thioredoxin-dependent peroxiredoxin (MGAL_10B024559), Mytilus galloprovincialis [A0A8B6FK09]

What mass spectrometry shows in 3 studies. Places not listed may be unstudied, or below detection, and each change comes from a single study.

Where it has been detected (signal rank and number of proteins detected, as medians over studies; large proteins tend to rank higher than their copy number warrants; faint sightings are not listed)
* oocytes: rank 360 of 2700 (1 study)
* gill: rank 530 of 3600 (1 study)
* hemocytes: rank 480 of 1100 (1 study)